# Homo sapiens GMDS, GDP-mannose 4,6 dehydratase (entries 1 to 266 of 798)

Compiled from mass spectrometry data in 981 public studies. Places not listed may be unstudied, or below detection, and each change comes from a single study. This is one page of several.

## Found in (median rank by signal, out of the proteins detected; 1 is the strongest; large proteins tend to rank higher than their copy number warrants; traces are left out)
transplanted colon organoids	#100 of 4700 (1 study)
colorectal adenoma	#140 of 5200 (2 studies, 130 to 150)
colon goblet cells	#250 of 6800 (1 study)
patient-derived tumoroids	#250 of 6600 (1 study)
intestinal epithelial cell monolayers	#240 of 5500 (1 study)
articular chondrocytes	#280 of 7200 (1 study)
enteroids	#270 of 6300 (1 study)
osteosarcoma cells	#320 of 7100 (1 study)
rectal cancer	#240 of 4000 (1 study)
colorectal cancer organoids	#280 of 4600 (4 studies, 87 to 370)
glioma stem cells	#390 of 7000 (3 studies, 360 to 4700)
prostate cancer organoids	#400 of 7100 (1 study)
tear fluid	#230 of 2400 (7 studies, 140 to 430)
colon mucosa	#290 of 3700 (4 studies, 250 to 510)
VL-17A cells	#390 of 6100 (1 study)
colon organoids	#300 of 3300 (3 studies, 140 to 400)
ascending colon	#250 of 2300 (1 study)
ileum	#320 of 3500 (1 study)
intestinal organoid monolayers (Homo sapiens with microbial community)	#450 of 6300 (1 study)
LS180 cells	#590 of 11000 (1 study)
intermediate monocytes	#370 of 4100 (1 study)
C3A cells	#350 of 3400 (1 study)
jejunal enteroids	#500 of 6700 (1 study)
cartilage chondrocytes	#350 of 3100 (1 study)
OE19 cells	#360 of 3200 (1 study)
SW1463 cells	#620 of 8600 (1 study)
proximal colon	#280 of 1600 (1 study)
ocular surface	#290 of 1600 (1 study)
NUGC cells	#350 of 2200 (1 study)
SNU-C5 cells (Homo sapiens with Escherichia coli)	#700 of 9100 (1 study)
2-cell embryo	#580 of 6100 (1 study)
choroid plexus organoids	#610 of 6300 (1 study)
pancreatic stroma	#350 of 2000 (1 study)
SW620 cells	#570 of 5000 (6 studies, 380 to 650)
tear fluid and conjunctival cells	#260 of 1100 (1 study)
SNU-C5 cells	#730 of 8000 (1 study)
HepG2 cells	#670 of 6400 (18 studies, middle half 520 to 870)
colorectal tumor	#530 of 4000 (5 studies, 360 to 930)
germinal vesicle oocytes	#650 of 6000 (1 study)
colon	#560 of 4300 (9 studies, middle half 360 to 640)
gastric cancer cell lines	#740 of 7500 (1 study)
ileal surface epithelium	#280 of 1100 (1 study)
MKN cells	#410 of 2200 (1 study)
distal colon	#340 of 1600 (1 study)
terminal ileum	#340 of 1500 (1 study)
HepAD38 cells	#590 of 4400 (1 study)
BT12 cells	#430 of 2400 (1 study)
HT-29 cells	#740 of 6800 (5 studies, 460 to 1700)
breast milk	#200 of 460 (1 study)
glioblastoma stem cells	#550 of 3400 (1 study)
pancreas	#630 of 4500 (5 studies, 300 to 930)
AGS cells	#700 of 5300 (3 studies, 660 to 930)
jejunal enterocytes	#760 of 6200 (1 study)
osteoblasts	#830 of 7100 (1 study)
liver metastasis	#830 of 7000 (1 study)
jejunal mucosa	#820 of 6400 (1 study)
KM12SM cells	#840 of 6700 (1 study)
nasal mucosa	#680 of 4000 (1 study)
KM12C cells	#890 of 6800 (1 study)
midbrain organoids	#880 of 6300 (1 study)
pancreatic tumor epithelium	#630 of 3200 (1 study)
nasal secretions	#420 of 1400 (1 study)
cartilage	#280 of 620 (1 study)
giant cell tumor of bone cells	#960 of 7000 (1 study)
SW480 and SW620 cells	#690 of 3700 (1 study)
esophagus	#790 of 4600 (4 studies, 430 to 1300)
meningioma	#540 of 2100 (1 study)
stool	#230 of 370 (1 study)
HCT-15 cells	#920 of 5900 (2 studies, 800 to 1000)
PSN1 cells	#1200 of 8900 (1 study)
RT-112 cells	#640 of 2600 (1 study)
metastatic pancreatic ductal adenocarcinoma tumor	#1100 of 7000 (1 study)
pancreatic tumor	#910 of 5100 (4 studies, 840 to 1800)
MDA-MB-468 cells	#950 of 5600 (5 studies, 510 to 2100)
oocytes	#560 of 1900 (1 study)
iPSC-derived astrocytes (Homo sapiens with JC polyomavirus)	#1100 of 7600 (1 study)
upper respiratory tract swabs (Homo sapiens with Severe acute respiratory syndrome coronavirus 2)	#470 of 1200 (1 study)
skull bone marrow	#890 of 4300 (1 study)
pancreatic neuroendocrine neoplasm	#1100 of 7000 (1 study)
peripheral blood leukocytes	#870 of 4100 (1 study)
DAOY cells	#1100 of 7000 (1 study)
temporal artery	#910 of 4200 (1 study)
liver spheroids	#1100 of 5900 (1 study)
blood	#830 of 3400 (1 study)
pancreatic duct-like organoids	#1000 of 5200 (2 studies, 610 to 1500)
NALM-6 cells	#1300 of 8100 (1 study)
Capan-2 cells	#1000 of 4900 (1 study)
CD8+ CAR-T cells	#1200 of 6400 (1 study)
meninges	#830 of 3100 (1 study)
TT cells	#1300 of 8100 (1 study)
Hep3B2.1-7 cells	#1200 of 6600 (1 study)
synovial fibroblasts	#1200 of 6000 (1 study)
KG-1 cells	#1200 of 6000 (1 study)
ME-1 cells	#1200 of 5800 (1 study)
LS1034 cells	#1400 of 7900 (1 study)
BT-474 cells	#1200 of 5800 (4 studies, 630 to 1900)
H441 cells	#1400 of 7700 (2 studies, 1300 to 1400)
prostate cancer cells	#1200 of 5800 (2 studies, 830 to 1600)
MOLT-4 cells	#1200 of 5600 (2 studies, 1100 to 1300)
Calu-3 cells (Homo sapiens with Severe acute respiratory syndrome coronavirus 2)	#1400 of 7400 (4 studies, 420 to 1700)
mammary epithelial and breast cancer cell lines	#1100 of 4300 (1 study)
leukemic stem/progenitor cells	#1400 of 7800 (1 study)
cardiac endothelial cells	#1500 of 8400 (1 study)
liver endothelial cells	#1500 of 8400 (1 study)
LS174T cells	#1100 of 4700 (2 studies, 590 to 1700)
mobilized peripheral blood CD34+ cells	#1500 of 8300 (1 study)
U1 cells (Homo sapiens with Human immunodeficiency virus 1)	#1300 of 6400 (1 study)
exocrine pancreas parenchyma	#820 of 2500 (1 study)
NCM460 cells	#600 of 1300 (1 study)
Huh7 cells (Homo sapiens with SARS coronavirus)	#1300 of 6500 (1 study)
WaGa cells (Homo sapiens with Merkel cell polyomavirus)	#1100 of 4200 (1 study)
1321N1 cells	#1700 of 11000 (1 study)
SW480 cells	#1400 of 6900 (7 studies, 660 to 3100)
neuroepithelial stem cells	#970 of 3200 (1 study)
vertebra bone marrow	#1300 of 5400 (1 study)
A549-hACE2 cells	#1400 of 6700 (1 study)
KG-1a cells	#1300 of 6000 (1 study)
QBI-293 cells	#1400 of 7000 (1 study)
SKOV3-IP1 cells	#1400 of 6300 (1 study)
low-grade serous ovarian cancer cells	#1000 of 3400 (1 study)
MEG-01 cells	#1500 of 7300 (2 studies, 1400 to 1600)
A549-hACE2 cells (Homo sapiens with Severe acute respiratory syndrome coronavirus 2)	#1500 of 6700 (1 study)
nasal epithelium ALI culture	#1200 of 4300 (1 study)
endometrial organoids	#580 of 1100 (1 study)
tumor	#1400 of 6200 (1 study)
exocrine pancreas	#1400 of 5800 (2 studies, 930 to 1800)
nasal epithelium ALI culture (Homo sapiens with Severe acute respiratory syndrome coronavirus 2)	#1200 of 4300 (1 study)
breast tumor	#1200 of 4400 (6 studies, 640 to 2400)
H4 neuroglioma cells	#1100 of 3500 (1 study)
A431 cells	#1600 of 7900 (3 studies, 1200 to 2800)
LNCaP AI cells	#1500 of 6700 (1 study)
bone marrow mesenchymal stem cells	#1500 of 7100 (1 study)
T-ALL cells	#1300 of 4800 (2 studies, 1200 to 1400)
RPMI-8226 cells	#1400 of 6200 (2 studies, 1000 to 1900)
BT-549 cells	#1400 of 5900 (4 studies, 610 to 1600)
OV81.2 cells	#1600 of 7200 (1 study)
foreskin fibroblasts	#1600 of 7200 (1 study)
pelvis bone marrow	#1400 of 5500 (1 study)
bile	#840 of 2000 (2 studies, 720 to 970)
CD34+ hematopoietic stem/progenitor cells	#1600 of 7000 (1 study)
sweat	#570 of 920 (2 studies)
KM12 cells	#1400 of 5500 (2 studies, 650 to 2200)
A431/CCKBR cells	#1100 of 3500 (1 study)
urothelial tumor cells	#1200 of 3700 (1 study)
small intestine epithelium	#570 of 890 (1 study)
uterine fluid	#960 of 2400 (1 study)
GP2d cells	#1500 of 6200 (1 study)
COR-L24 cells	#1800 of 8500 (1 study)
intestine	#950 of 2400 (2 studies, 920 to 990)
Ishikawa cells	#1400 of 5400 (2 studies, 1200 to 1600)
NCI-H1568 cells	#1700 of 7200 (1 study)
PeTa cells	#1200 of 3700 (1 study)
HaCaT cells (Homo sapiens with Human alphaherpesvirus 1)	#1500 of 5800 (1 study)
urothelial tumoroids	#1200 of 3800 (1 study)
HFFF-TERT fibroblasts (Homo sapiens with Human betaherpesvirus 5)	#1700 of 7000 (2 studies, 1200 to 2200)
TEX cells	#1600 of 6800 (1 study)
OECM-1 cells	#1600 of 6700 (1 study)
olfactory mucosa	#1200 of 3300 (1 study)
PC-3 cells	#1600 of 6600 (8 studies, middle half 1400 to 2000)
Panc 10.05 cells	#1500 of 5500 (1 study)
cerebral organoids	#1600 of 6500 (6 studies, 1000 to 3500)
MD55A3 cells	#1800 of 7700 (1 study)
MKL-1 cells (Homo sapiens with Merkel cell polyomavirus)	#1300 of 3900 (1 study)
fibroblasts (Homo sapiens with Murine respirovirus)	#1800 of 7300 (1 study)
sputum	#890 of 1800 (1 study)
brain endothelial cells	#1900 of 8500 (1 study)
maternal-fetal contact region	#720 of 1200 (1 study)
pancreatic β-like cell spheroids	#1000 of 2400 (1 study)
OE33 cells	#1400 of 4600 (2 studies, 1300 to 1500)
luminal progenitor cells	#1600 of 5800 (1 study)
chronic lymphocytic leukemia cells	#1300 of 3800 (3 studies, 920 to 1600)
breast	#1600 of 5900 (3 studies, 1200 to 2800)
CHME3 cells	#1300 of 3800 (1 study)
blood outgrowth endothelial cells	#1900 of 8300 (1 study)
KM12L4a cells	#1600 of 5600 (1 study)
ARPE-19 cells	#1700 of 6600 (2 studies, 1500 to 2000)
Jurkat cells	#1700 of 6200 (17 studies, middle half 1300 to 1700)
sperm	#1400 of 4000 (7 studies, 540 to 2200)
endometrium	#1400 of 4000 (1 study)
induced pluripotent stem cells	#1900 of 7500 (16 studies, middle half 1600 to 2000)
U251 cells	#1600 of 5400 (3 studies, 1400 to 3000)
endothelial colony forming cells	#2000 of 8300 (1 study)
P12-ICHIKAWA cells	#1300 of 3300 (1 study)
HFFF2 cells (Homo sapiens with Human betaherpesvirus 5)	#1800 of 6800 (1 study)
143B cells	#1500 of 4500 (1 study)
Huh7 cells	#1900 of 7500 (8 studies, middle half 1700 to 2200)
thoracic aorta	#1800 of 6800 (1 study)
mammary xenograft tumor (Homo sapiens with Mus musculus)	#2000 of 8100 (1 study)
CFPAC-1 cells	#1000 of 2200 (2 studies, 900 to 1200)
Merkel cell carcinoma xenograft tumor (Homo sapiens with Mus musculus)	#2300 of 11000 (1 study)
H460 cells	#1800 of 6500 (1 study)
fibroblasts (Homo sapiens with human cytomegalovirus)	#1800 of 6600 (1 study)
pancreatic islets	#1500 of 4700 (3 studies, 530 to 1700)
melanoma	#1900 of 7300 (3 studies, 1900 to 2500)
lung endothelial cells	#2000 of 8500 (1 study)
293T cells (Homo sapiens with Severe acute respiratory syndrome coronavirus 2)	#1900 of 7600 (1 study)
CD4+CCR6+ T cells	#1600 of 5000 (1 study)
LNCaP cells	#1800 of 6300 (5 studies, 1500 to 3300)
skin	#1600 of 5000 (4 studies, 1500 to 2800)
PC-3 and PC-3M cells	#1200 of 2600 (1 study)
aortic endothelial cells	#1800 of 6100 (2 studies, 1300 to 2300)
tumor pericytes	#1700 of 5600 (1 study)
Flp-In 293 cells	#2000 of 7700 (1 study)
lung	#1700 of 5800 (5 studies, 410 to 2800)
Calu-3 cells	#2000 of 7400 (2 studies, 1500 to 2400)
semen	#970 of 1800 (1 study)
SEM cells	#2100 of 8100 (1 study)
prefrontal cortex	#2100 of 8500 (1 study)
SCC61 cells	#1300 of 3300 (1 study)
blastocyst	#1800 of 5800 (1 study)
kidney endothelial cells	#2100 of 8500 (1 study)
renal proximal tubular epithelial cells	#2000 of 7500 (1 study)
lymphoma cell lines	#2200 of 9100 (1 study)
renal proximal tubular epithelial cells (Homo sapiens with BK polyomavirus)	#2000 of 7500 (1 study)
gingival fibroblasts (Homo sapiens with Human alphaherpesvirus 1)	#1700 of 5200 (1 study)
EGI-1 cells	#1800 of 5800 (1 study)
NB1 cells	#2100 of 8300 (2 studies, 1400 to 2900)
adrenal gland	#1900 of 6300 (1 study)
duodenum	#850 of 1300 (2 studies, 730 to 980)
synovial membrane	#2000 of 7000 (1 study)
GAMG cells	#2000 of 7000 (2 studies, 1700 to 2200)
NCI-H1975 cells	#1700 of 5500 (2 studies, 1600 to 1900)
HEK293 Flp-In cells	#2200 of 8400 (1 study)
kidney tubular epithelial cells	#2300 of 9200 (1 study)
Huh7 cells (Homo sapiens with MERS coronavirus)	#2000 of 6900 (1 study)
AML cells	#1800 of 5800 (4 studies, 1100 to 3900)
LP-1 cells	#2100 of 8100 (1 study)
LOUCY cells	#1400 of 3600 (1 study)
ovarian carcinoma	#1600 of 4400 (1 study)
HMy2.C1R cells	#2100 of 7700 (1 study)
OPM-2 cells	#2200 of 8100 (1 study)
SK-MEL-28 cells	#2500 of 11000 (1 study)
SW1990 cells	#2000 of 7000 (1 study)
prostate	#1200 of 2500 (3 studies, 1000 to 1300)
ALL-SIL cells	#1400 of 3300 (1 study)
SK-OV-3 cells	#1700 of 4800 (3 studies, 1100 to 2500)
CCRF-CEM cells	#1500 of 3600 (1 study)
skull	#1600 of 4200 (2 studies, 1100 to 2100)
kidney	#1600 of 4200 (4 studies, 1200 to 2600)
U937 cells	#1900 of 5800 (5 studies, 1400 to 2900)
imBMEP-A cells	#1400 of 3500 (1 study)
lung tumor	#1800 of 5700 (4 studies, 1700 to 2500)
cultured adipocytes	#1900 of 6000 (1 study)
SKM-1 cells	#1900 of 6000 (1 study)
esophageal epithelium	#1200 of 2500 (1 study)
cultured cancer cells	#2200 of 8300 (1 study)
PLB-985 cells	#1900 of 5900 (1 study)
MCF7 and T47D cells	#2100 of 7400 (1 study)
myospheres	#1200 of 2500 (1 study)
urothelial cells	#2100 of 7500 (1 study)
KARPAS-45 cells	#1400 of 3400 (1 study)
AsPC-1 cells	#1600 of 4000 (3 studies, 1400 to 2400)
naive T cells	#1800 of 5400 (1 study)
lymphoblastoid cells	#1500 of 3600 (2 studies, 1400 to 1600)
HPAF-II cells	#1600 of 3800 (2 studies, 1400 to 1700)
kidney tubulointerstitium	#2100 of 6800 (1 study)
UT-7 cells	#1900 of 5900 (1 study)
OCI-AML2 cells	#1800 of 5200 (2 studies, 1300 to 2300)
MCF-7 cells	#1900 of 5400 (25 studies, middle half 1700 to 2300)
placenta barrier model	#2100 of 7000 (1 study)
urothelial cells (Homo sapiens with BK polyomavirus)	#2200 of 7500 (1 study)
bone marrow plasma cells	#1800 of 4900 (2 studies, 1400 to 2100)
Ewing sarcoma cells	#2200 of 7300 (1 study)
OVCAR-8 cells	#2000 of 6300 (2 studies, 2000 to 2100)
Kasumi-1 cells	#1700 of 4500 (3 studies, 1600 to 2500)
hTERT RPE-1 cells	#2200 of 7100 (3 studies, 2200 to 2500)